## LOC100280746 60S ribosomal protein L7a in Zea mays

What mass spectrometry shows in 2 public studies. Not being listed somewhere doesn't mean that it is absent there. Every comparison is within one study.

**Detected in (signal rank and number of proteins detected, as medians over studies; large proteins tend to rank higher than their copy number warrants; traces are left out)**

* leaf | #400 of 1500 (1 study)
* root | #500 of 1200 (1 study)
* embryo | #820 of 1700 (1 study)